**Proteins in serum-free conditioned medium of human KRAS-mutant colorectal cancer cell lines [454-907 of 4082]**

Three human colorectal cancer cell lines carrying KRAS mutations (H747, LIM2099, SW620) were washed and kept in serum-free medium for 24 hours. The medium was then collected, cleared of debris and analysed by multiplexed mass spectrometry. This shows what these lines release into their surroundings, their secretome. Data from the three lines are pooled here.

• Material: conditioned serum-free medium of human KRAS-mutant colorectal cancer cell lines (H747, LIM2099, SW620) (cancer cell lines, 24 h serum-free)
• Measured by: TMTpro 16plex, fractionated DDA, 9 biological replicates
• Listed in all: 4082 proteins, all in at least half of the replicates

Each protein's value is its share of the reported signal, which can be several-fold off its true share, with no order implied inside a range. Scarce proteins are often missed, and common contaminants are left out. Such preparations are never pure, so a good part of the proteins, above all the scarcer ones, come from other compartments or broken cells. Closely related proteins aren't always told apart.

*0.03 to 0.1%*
• ABCE1 ATP-binding cassette sub-family E member 1
• ABCF1 ATP-binding cassette sub-family F member 1
• ACAA2 3-ketoacyl-CoA thiolase, mitochondrial
• ACO1 Cytoplasmic aconitate hydratase
• ACOT7 Cytosolic acyl coenzyme A thioester hydrolase
• ACTL6A Actin-like protein 6A
• ADH5 Alcohol dehydrogenase class-3
• ADK Adenosine kinase
• ADSS2 Adenylosuccinate synthetase isozyme 2
• AHNAK2 Protein AHNAK2
• AHSA1 Activator of 90 kDa heat shock protein ATPase homolog 1
• AIFM1 Apoptosis-inducing factor 1, mitochondrial
• AIMP1 Aminoacyl tRNA synthase complex-interacting multifunctional protein 1
• AK2 Adenylate kinase 2, mitochondrial
• ALDH1A3 Retinaldehyde dehydrogenase 3
• ALDH7A1 Alpha-aminoadipic semialdehyde dehydrogenase
• ALDH9A1 4-trimethylaminobutyraldehyde dehydrogenase
• ALDOC Fructose-bisphosphate aldolase C
• ANLN Anillin
• ANP32A Acidic leucine-rich nuclear phosphoprotein 32 family member A
• ANP32B Acidic leucine-rich nuclear phosphoprotein 32 family member B
• ANXA3 Annexin A3
• ANXA5 Annexin A5
• ANXA6 Annexin A6
• AP1G1 AP-1 complex subunit gamma-1
• AP2A1 AP-2 complex subunit alpha-1
• AP2B1 AP-2 complex subunit beta
• AP2M1 AP-2 complex subunit mu
• API5 Apoptosis inhibitor 5
• ARHGDIB Rho GDP-dissociation inhibitor 2
• ASNS Asparagine synthetase [glutamine-hydrolyzing]
• ATP1A1 Sodium/potassium-transporting ATPase subunit alpha-1
• ATP6AP2 Renin receptor
• ATP6V1A V-type proton ATPase catalytic subunit A
• ATXN2L Ataxin-2-like protein
• AZGP1 Zinc-alpha-2-glycoprotein
• BCAM Basal cell adhesion molecule
• BCAP31 B-cell receptor-associated protein 31
• BLMH Bleomycin hydrolase
• BMP1 Bone morphogenetic protein 1
• BSG Basigin
• BUB3 Mitotic checkpoint protein BUB3
• BZW1 eIF5-mimic protein 2
• BZW2 eIF5-mimic protein 1
• C1R Complement C1r subcomponent
• CANT1 Soluble calcium-activated nucleotidase 1
• CAPN1 Calpain-1 catalytic subunit
• CAPN2 Calpain-2 catalytic subunit
• CAPZA1 F-actin-capping protein subunit alpha-1
• CAPZB F-actin-capping protein subunit beta
• CARS1 Cysteine--tRNA ligase, cytoplasmic
• CAT Catalase
• CAVIN1 Caveolae-associated protein 1
• CBR1 Carbonyl reductase [NADPH] 1
• CCAR2 Cell cycle and apoptosis regulator protein 2
• CCDC124 Coiled-coil domain-containing protein 124
• CCDC6 Coiled-coil domain-containing protein 6
• CCDC80 Coiled-coil domain-containing protein 80
• CCN1 CCN family member 1
• CCN2 CCN family member 2
• CD2AP CD2-associated protein
• CDC37 Hsp90 co-chaperone Cdc37
• CDC5L Cell division cycle 5-like protein
• CDH1 Cadherin-1
• CEMIP Cell migration-inducing and hyaluronan-binding protein
• CEP170 Centrosomal protein of 170 kDa
• CFB Complement factor B
• CHMP5 Charged multivesicular body protein 5
• CKAP5 Cytoskeleton-associated protein 5
• CLSTN3 Calsyntenin-3
• CLTA Clathrin light chain A
• CLTB Clathrin light chain B
• CLUH Clustered mitochondria protein homolog
• CMPK1 UMP-CMP kinase
• CNDP2 Cytosolic non-specific dipeptidase
• CNPY2 Protein canopy homolog 2
• COPG1 Coatomer subunit gamma-1
• CPA4 Carboxypeptidase A4
• CPVL Probable serine carboxypeptidase CPVL
• CRIM1 Cysteine-rich motor neuron 1 protein
• CRYZ Quinone oxidoreductase
• CSDE1 Cold shock domain-containing protein E1
• CST3 Cystatin-C
• CSTB Cystatin-B
• CTNNB1 Catenin beta-1
• CTSA Lysosomal protective protein
• CTSC Dipeptidyl peptidase 1
• CTSH Pro-cathepsin H
• CTSZ Cathepsin Z
• CUL1 Cullin-1
• CUL4B Cullin-4B
• DBN1 Drebrin
• DBNL Drebrin-like protein
• DCTN1 Dynactin subunit 1
• DCTN2 Dynactin subunit 2
• DDX1 ATP-dependent RNA helicase DDX1
• DDX17 Probable ATP-dependent RNA helicase DDX17
• DDX23 Probable ATP-dependent RNA helicase DDX23
• DDX39B Spliceosome RNA helicase DDX39B
• DDX42 ATP-dependent RNA helicase DDX42
• DDX6 Probable ATP-dependent RNA helicase DDX6
• DEK Protein DEK
• DKC1 H/ACA ribonucleoprotein complex subunit DKC1
• DKK3 Dickkopf-related protein 3
• DNAJB1 DnaJ homolog subfamily B member 1
• DNAJB11 DnaJ homolog subfamily B member 11
• DNAJC8 DnaJ homolog subfamily C member 8
• DNAJC9 DnaJ homolog subfamily C member 9
• DNPEP Aspartyl aminopeptidase
• DPP9 Dipeptidyl peptidase 9
• DUT Deoxyuridine 5'-triphosphate nucleotidohydrolase, mitochondrial
• DYNC1I2 Cytoplasmic dynein 1 intermediate chain 2
• ECH1 Delta(3,5)-Delta(2,4)-dienoyl-CoA isomerase, mitochondrial
• ECM1 Extracellular matrix protein 1
• EDF1 Endothelial differentiation-related factor 1
• EFEMP1 EGF-containing fibulin-like extracellular matrix protein 1
• EFNB2 Ephrin-B2
• EIF1AX Eukaryotic translation initiation factor 1A, X-chromosomal
• EIF2A Eukaryotic translation initiation factor 2A
• EIF2S1 Eukaryotic translation initiation factor 2 subunit 1
• EIF2S3 Eukaryotic translation initiation factor 2 subunit 3
• EIF3E Eukaryotic translation initiation factor 3 subunit E
• EIF3G Eukaryotic translation initiation factor 3 subunit G
• EIF3H Eukaryotic translation initiation factor 3 subunit H
• EIF3J Eukaryotic translation initiation factor 3 subunit J
• EIF3L Eukaryotic translation initiation factor 3 subunit L
• EIF4A1 Eukaryotic initiation factor 4A-I
• EIF4H Eukaryotic translation initiation factor 4H
• EIF5 Eukaryotic translation initiation factor 5
• ELAVL1 ELAV-like protein 1
• EML4 Echinoderm microtubule-associated protein-like 4
• ENSEMBL:ENSBTAP00000018574 (Bos taurus) 55 kDa protein
• EPCAM Epithelial cell adhesion molecule
• ERO1A ERO1-like protein alpha
• ETF1 Eukaryotic peptide chain release factor subunit 1
• EXT2 Exostosin-2
• FARSB Phenylalanine--tRNA ligase beta subunit
• FBN2 Fibrillin-2
• FDPS Farnesyl pyrophosphate synthase
• FKBP10 Peptidyl-prolyl cis-trans isomerase FKBP10
• FKBP3 Peptidyl-prolyl cis-trans isomerase FKBP3
• FLII Protein flightless-1 homolog
• FUCA2 Plasma alpha-L-fucosidase
• G3BP1 Ras GTPase-activating protein-binding protein 1
• GALNT2 Polypeptide N-acetylgalactosaminyltransferase 2
• GALNT5 Polypeptide N-acetylgalactosaminyltransferase 5
• GAS6 Growth arrest-specific protein 6
• GCN1 Stalled ribosome sensor GCN1
• GDI1 Rab GDP dissociation inhibitor alpha
• GFPT1 Glutamine--fructose-6-phosphate aminotransferase [isomerizing] 1
• GGCT Gamma-glutamylcyclotransferase
• GLO1 Lactoylglutathione lyase
• GLRX3 Glutaredoxin-3
• GNPDA1 Glucosamine-6-phosphate deaminase 1
• GOLGB1 Golgin subfamily B member 1
• GRB2 Growth factor receptor-bound protein 2
• GSN Gelsolin
• GSTO1 Glutathione S-transferase omega-1
• GTF2I General transcription factor II-I
• HCFC1 Host cell factor 1
• HEBP2 Heme-binding protein 2
• HEXA Beta-hexosaminidase subunit alpha
• HK1 Hexokinase-1
• HMGB2 High mobility group protein B2
• HMGB3 High mobility group protein B3
• HMGN4 High mobility group nucleosome-binding domain-containing protein 4
• HNRNPA0 Heterogeneous nuclear ribonucleoprotein A0
• HNRNPA3 Heterogeneous nuclear ribonucleoprotein A3
• HNRNPAB Heterogeneous nuclear ribonucleoprotein A/B
• HNRNPDL Heterogeneous nuclear ribonucleoprotein D-like
• HNRNPF Heterogeneous nuclear ribonucleoprotein F
• HNRNPH3 Heterogeneous nuclear ribonucleoprotein H3
• HNRNPR Heterogeneous nuclear ribonucleoprotein R
• HPRT1 Hypoxanthine-guanine phosphoribosyltransferase
• HUWE1 E3 ubiquitin-protein ligase HUWE1
• IDE Insulin-degrading enzyme
• IGFBP1 Insulin-like growth factor-binding protein 1
• IGFBP2 Insulin-like growth factor-binding protein 2
• IGFBP6 Insulin-like growth factor-binding protein 6
• IGFBP7 Insulin-like growth factor-binding protein 7
• IMPDH2 Inosine-5'-monophosphate dehydrogenase 2
• IPO7 Importin-7
• ISOC1 Isochorismatase domain-containing protein 1
• ITGA2 Integrin alpha-2
• ITGA6 Integrin alpha-6
• ITGB4 Integrin beta-4
• ITM2B Integral membrane protein 2B
• JPT1 Jupiter microtubule associated homolog 1
• KHDRBS1 KH domain-containing, RNA-binding, signal transduction-associated protein 1
• KLK10 Kallikrein-10
• KLK6 Kallikrein-6
• LACTB2 Endoribonuclease LACTB2
• LAMA2 Laminin subunit alpha-2
• LAMB2 Laminin subunit beta-2
• LAMB3 Laminin subunit beta-3
• LARP1 La-related protein 1
• LDLR Low-density lipoprotein receptor
• LFNG Beta-1,3-N-acetylglucosaminyltransferase lunatic fringe
• LOXL2 Lysyl oxidase homolog 2
• LRPPRC Leucine-rich PPR motif-containing protein, mitochondrial
• LTBP1 Latent-transforming growth factor beta-binding protein 1
• LTBP3 Latent-transforming growth factor beta-binding protein 3
• LUC7L2 Putative RNA-binding protein Luc7-like 2
• LUM Lumican
• MAN2B1 Lysosomal alpha-mannosidase
• MAPRE1 Microtubule-associated protein RP/EB family member 1
• MARCKS Myristoylated alanine-rich C-kinase substrate
• MARS1 Methionine--tRNA ligase, cytoplasmic
• MAT2A S-adenosylmethionine synthase isoform type-2
• MATN2 Matrilin-2
• MCM4 DNA replication licensing factor MCM4
• MCM5 DNA replication licensing factor MCM5
• MCM7 DNA replication licensing factor MCM7
• ME1 NADP-dependent malic enzyme
• MELTF Melanotransferrin
• MMP7 Matrilysin
• MYDGF Myeloid-derived growth factor
• MYH10 Myosin-10
• MYL12B Myosin regulatory light chain 12B
• MYOF Myoferlin
• NAA15 N-alpha-acetyltransferase 15, NatA auxiliary subunit
• NACA Nascent polypeptide-associated complex subunit alpha
• NAP1L1 Nucleosome assembly protein 1-like 1
• NAP1L4 Nucleosome assembly protein 1-like 4
• NARS1 Asparagine--tRNA ligase, cytoplasmic
• NCKAP1 Nck-associated protein 1
• NEDD8 Ubiquitin-like protein NEDD8
• NID2 Nidogen-2
• NIT2 Omega-amidase NIT2
• NLN Neurolysin, mitochondrial
• NOP56 Nucleolar protein 56
• NQO1 NAD(P)H dehydrogenase [quinone] 1
• NRCAM Neuronal cell adhesion molecule
• NRDC Nardilysin
• NRP1 Neuropilin-1
• NSUN2 RNA cytosine C(5)-methyltransferase NSUN2
• NUCB2 Nucleobindin-2
• NUDT5 ADP-sugar pyrophosphatase
• OLA1 Obg-like ATPase 1
• OTUB1 Ubiquitin thioesterase OTUB1
• PABPC4 Polyadenylate-binding protein 4
• PABPN1 Polyadenylate-binding protein 2
• PACSIN2 Protein kinase C and casein kinase substrate in neurons protein 2
• PAFAH1B1 Platelet-activating factor acetylhydrolase IB subunit beta
• PAICS Bifunctional phosphoribosylaminoimidazole carboxylase/phosphoribosylaminoimidazole succinocarboxamide synthetase
• PAK2 Serine/threonine-protein kinase PAK 2
• PALM2AKAP2 PALM2-AKAP2 fusion protein
• PBDC1 Protein PBDC1
• PCDH1 Protocadherin-1
• PCMT1 Protein-L-isoaspartate(D-aspartate) O-methyltransferase
• PCNP PEST proteolytic signal-containing nuclear protein
• PCOLCE Procollagen C-endopeptidase enhancer 1
• PCSK9 Proprotein convertase subtilisin/kexin type 9
• PDCD5 Programmed cell death protein 5
• PDIA6 Protein disulfide-isomerase A6
• PDLIM5 PDZ and LIM domain protein 5
• PEPD Xaa-Pro dipeptidase
• PFAS Phosphoribosylformylglycinamidine synthase
• PFDN2 Prefoldin subunit 2
• PFDN6 Prefoldin subunit 6
• PGLS 6-phosphogluconolactonase
• PGM2 Phosphopentomutase
• PLBD2 Putative phospholipase B-like 2
• PLIN3 Perilipin-3
• PLOD2 Procollagen-lysine,2-oxoglutarate 5-dioxygenase 2
• PLTP Phospholipid transfer protein
• PLXNB2 Plexin-B2
• PPIF Peptidyl-prolyl cis-trans isomerase F, mitochondrial
• PPP1R12A Protein phosphatase 1 regulatory subunit 12A
• PPT1 Palmitoyl-protein thioesterase 1
• PRDX2 Peroxiredoxin-2
• PRDX3 Thioredoxin-dependent peroxide reductase, mitochondrial
• PRDX4 Peroxiredoxin-4
• PRDX5 Peroxiredoxin-5, mitochondrial
• PREP Prolyl endopeptidase
• PRMT1 Protein arginine N-methyltransferase 1
• PRPF19 Pre-mRNA-processing factor 19
• PSIP1 PC4 and SFRS1-interacting protein
• PSMB3 Proteasome subunit beta type-3
• PSMB4 Proteasome subunit beta type-4
• PSMB6 Proteasome subunit beta type-6
• PSMB7 Proteasome subunit beta type-7
• PSMC5 26S proteasome regulatory subunit 8
• PSMC6 26S proteasome regulatory subunit 10B
• PSMD11 26S proteasome non-ATPase regulatory subunit 11
• PSMD12 26S proteasome non-ATPase regulatory subunit 12
• PSMD13 26S proteasome non-ATPase regulatory subunit 13
• PSMD14 26S proteasome non-ATPase regulatory subunit 14
• PSMD4 26S proteasome non-ATPase regulatory subunit 4
• PSMD6 26S proteasome non-ATPase regulatory subunit 6
• PSME2 Proteasome activator complex subunit 2
• PSME3 Proteasome activator complex subunit 3
• PTK7 Inactive tyrosine-protein kinase 7
• PUF60 Poly(U)-binding-splicing factor PUF60
• QARS1 Glutamine--tRNA ligase
• RAB11B Ras-related protein Rab-11B
• RAB7A Ras-related protein Rab-7a
• RALY RNA-binding protein Raly
• RANBP1 Ran-specific GTPase-activating protein
• RANBP2 E3 SUMO-protein ligase RanBP2
• RBM25 RNA-binding protein 25
• RBM3 RNA-binding protein 3
• RCC1 Regulator of chromosome condensation
• RCN2 Reticulocalbin-2
• REFSEQ:XP_001252647 (Bos taurus) similar to endopin 2B
• REFSEQ:XP_585019 (Bos taurus) similar to afamin
• RNASET2 Ribonuclease T2
• RNH1 Ribonuclease inhibitor
• RPA1 Replication protein A 70 kDa DNA-binding subunit
• RPL12 Large ribosomal subunit protein uL11
• RPL14 Large ribosomal subunit protein eL14
• RPL17 Large ribosomal subunit protein uL22
• RPL18 Large ribosomal subunit protein eL18
• RPL18A Large ribosomal subunit protein eL20
• RPL19 Large ribosomal subunit protein eL19
• RPL23 Large ribosomal subunit protein uL14
• RPL23A Large ribosomal subunit protein uL23
• RPL27 Large ribosomal subunit protein eL27
• RPL30 Large ribosomal subunit protein eL30
• RPL32 Large ribosomal subunit protein eL32
• RPL34 Large ribosomal subunit protein eL34
• RPL35A Large ribosomal subunit protein eL33
• RPS10 Small ribosomal subunit protein eS10
• RPS12 Small ribosomal subunit protein eS12
• RPS15A Small ribosomal subunit protein uS8
• RPS19 Small ribosomal subunit protein eS19
• RPS23 Small ribosomal subunit protein uS12
• RPS24 Small ribosomal subunit protein eS24
• RPS25 Small ribosomal subunit protein eS25
• RPS7 Small ribosomal subunit protein eS7
• RSF1 Remodeling and spacing factor 1
• RTCB RNA-splicing ligase RtcB homolog
• S100A13 Protein S100-A13
• S100A4 Protein S100-A4
• SAE1 SUMO-activating enzyme subunit 1
• SARNP SAP domain-containing ribonucleoprotein
• SARS1 Serine--tRNA ligase, cytoplasmic
• SART3 Spliceosome associated factor 3, U4/U6 recycling protein
• SCRN1 Secernin-1
• SDCBP Syntenin-1
• SEC23A Protein transport protein Sec23A
• SEC24C Protein transport protein Sec24C
• SEMA7A Semaphorin-7A
• SEPTIN2 Septin-2
• SERPINB2 Plasminogen activator inhibitor 2
• SERPINB5 Serpin B5
• SERPINF1 Pigment epithelium-derived factor
• SF1 Splicing factor 1
• SGTA Small glutamine-rich tetratricopeptide repeat-containing protein alpha
• SH3BGRL3 SH3 domain-binding glutamic acid-rich-like protein 3
• SLC38A10 Solute carrier family 38 member 10
• SLC3A2 Amino acid transporter heavy chain SLC3A2
• SLK STE20-like serine/threonine-protein kinase
• SMAP Small acidic protein
• SMC2 Structural maintenance of chromosomes protein 2
• SMC4 Structural maintenance of chromosomes protein 4
• SMS Spermine synthase
• SNRPA U1 small nuclear ribonucleoprotein A
• SNRPB Small nuclear ribonucleoprotein-associated proteins B and B'
• SNRPD2 Small nuclear ribonucleoprotein Sm D2
• SNRPD3 Small nuclear ribonucleoprotein Sm D3
• SNRPG Small nuclear ribonucleoprotein G
• SNW1 SNW domain-containing protein 1
• SORD Sorbitol dehydrogenase
• SPAG9 C-Jun-amino-terminal kinase-interacting protein 4
• SRGN Serglycin
• SRRT Serrate RNA effector molecule homolog
• SRSF3 Serine/arginine-rich splicing factor 3
• SRSF7 Serine/arginine-rich splicing factor 7
• ST13 Hsc70-interacting protein
• ST14 Suppressor of tumorigenicity 14 protein
• STAT1 Signal transducer and activator of transcription 1-alpha/beta
• STRAP Serine-threonine kinase receptor-associated protein
• SUPT5H Transcription elongation factor SPT5
• SUPT6H Transcription elongation factor SPT6
• TFG Protein TFG
• TIMP1 Metalloproteinase inhibitor 1
• TMOD3 Tropomodulin-3
• TNFRSF21 Tumor necrosis factor receptor superfamily member 21
• TNKS1BP1 182 kDa tankyrase-1-binding protein
• TOP2A DNA topoisomerase 2-alpha
• TP53BP1 TP53-binding protein 1
• TPD52L2 Tumor protein D54
• TPM1 Tropomyosin alpha-1 chain
• TPT1 Translationally-controlled tumor protein
• TPX2 Targeting protein for Xklp2
• TSN Translin
• TUBB Tubulin beta chain
• TXNDC12 Thioredoxin domain-containing protein 12
• TXNDC5 Thioredoxin domain-containing protein 5
• U2AF2 Splicing factor U2AF 65 kDa subunit
• UAP1 UDP-N-acetylhexosamine pyrophosphorylase
• UBA2 SUMO-activating enzyme subunit 2
• UBAP2L Ubiquitin-associated protein 2-like
• UGDH UDP-glucose 6-dehydrogenase
• UGGT1 UDP-glucose:glycoprotein glucosyltransferase 1
• UGP2 UTP--glucose-1-phosphate uridylyltransferase
• UPF1 Regulator of nonsense transcripts 1
• USO1 General vesicular transport factor p115
• USP14 Ubiquitin carboxyl-terminal hydrolase 14
• USP5 Ubiquitin carboxyl-terminal hydrolase 5
• USP7 Ubiquitin carboxyl-terminal hydrolase 7
• VASP Vasodilator-stimulated phosphoprotein
• VGF Neurosecretory protein VGF
• VPS35 Vacuolar protein sorting-associated protein 35
• WDHD1 WD repeat and HMG-box DNA-binding protein 1
• XPNPEP1 Xaa-Pro aminopeptidase 1
• YAP1 Transcriptional coactivator YAP1
• YARS1 Tyrosine--tRNA ligase, cytoplasmic
• YWHAB 14-3-3 protein beta/alpha
• YWHAH 14-3-3 protein eta
• ZC3H15 Zinc finger CCCH domain-containing protein 15
• ZC3H18 Zinc finger CCCH domain-containing protein 18
• ZNF185 Zinc finger protein 185

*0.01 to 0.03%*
• ACY1 Aminoacylase-1
• ARPC1B Actin-related protein 2/3 complex subunit 1B
• ATP6V1B2 V-type proton ATPase subunit B, brain isoform
• C1S Complement C1s subcomponent
• CCDC50 Coiled-coil domain-containing protein 50
• CRK Adapter molecule crk
• DDAH1 N(G),N(G)-dimethylarginine dimethylaminohydrolase 1
• DNASE2 Deoxyribonuclease-2-alpha
• DPP7 Dipeptidyl peptidase 2
• EIF3D Eukaryotic translation initiation factor 3 subunit D
• ENO3 Beta-enolase
• FABP5 Fatty acid-binding protein 5
• FXR1 RNA-binding protein FXR1
• GAA Lysosomal alpha-glucosidase
• H1-4 Histone H1.4
• HNRNPUL1 Heterogeneous nuclear ribonucleoprotein U-like protein 1
• IK Protein Red
• KPNA2 Importin subunit alpha-1
• LRP1 Prolow-density lipoprotein receptor-related protein 1
• MGAT5 Alpha-1,6-mannosylglycoprotein 6-beta-N-acetylglucosaminyltransferase A
• NANS N-acetylneuraminate-9-phosphate synthase
• NENF Neudesin
• NUDT21 Cleavage and polyadenylation specificity factor subunit 5
• PRSS23 Serine protease 23
• PTPN11 Tyrosine-protein phosphatase non-receptor type 11
• PYM1 Partner of Y14 and mago
• RAN GTP-binding nuclear protein Ran
• RBM8A RNA-binding protein 8A
• RPL35 Large ribosomal subunit protein uL29
• RTRAF RNA transcription, translation and transport factor protein
• SEMA3C Semaphorin-3C
• SERPINB9 Serpin B9
• SMARCC2 SWI/SNF complex subunit SMARCC2
• SSBP1 Single-stranded DNA-binding protein, mitochondrial
• TCERG1 Transcription elongation regulator 1
• TES Testin
• TGFB1 Transforming growth factor beta-1 proprotein
• YBX1 Y-box-binding protein 1
• ZRANB2 Zinc finger Ran-binding domain-containing protein 2
• ZYX Zyxin